== Glycine max GLYMA_07G034800, Lipoxygenase [I1KH67] ==

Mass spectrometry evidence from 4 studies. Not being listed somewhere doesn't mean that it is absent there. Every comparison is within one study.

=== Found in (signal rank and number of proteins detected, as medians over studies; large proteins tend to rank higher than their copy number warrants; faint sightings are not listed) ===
• tempeh (microbial community with Glycine max)	no. 38 of 1100 (1 study)
• miso (microbial community with Glycine max)	no. 40 of 1200 (1 study)
• tofu	no. 58 of 1300 (1 study)
• leaf	no. 94 of 1800 (3 studies, 66 to 120)
• leaf (Glycine max with Tetranychus urticae)	no. 97 of 840 (1 study)

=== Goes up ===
• Tetranychus urticae infestation (21 days) vs not infested [leaves of soybean plants (Glycine max)]: 2.1-fold (n=3)